**Arabidopsis thaliana At2g23090 (Uncharacterized protein At2g23090)**

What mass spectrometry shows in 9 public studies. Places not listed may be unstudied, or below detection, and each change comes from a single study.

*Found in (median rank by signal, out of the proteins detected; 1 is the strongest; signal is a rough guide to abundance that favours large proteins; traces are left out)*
- cell suspension culture	rank 1500 of 4800 (1 study)
- seed	rank 2900 of 7800 (1 study)
- cultured cells	rank 2600 of 4700 (2 studies, 860 to 4300)
- whole plant	rank 4200 of 7500 (2 studies, 2400 to 5900)
- root	rank 4400 of 7100 (2 studies, 4000 to 4900)

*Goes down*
- Arabidopsis thaliana Col-0 plants; carbon starvation vs control with carbon: 2.7x (n=4)
- Arabidopsis thaliana plants; carbon starvation vs control with carbon, in atg5 knockout: 2.5x (n=4)
- Arabidopsis thaliana plants; carbon starvation vs control with carbon, in atg7 knockout: 2x (n=4)
- Arabidopsis thaliana plants; carbon starvation vs control with carbon, in atg8 nine-gene mutant: 1.9x (n=4)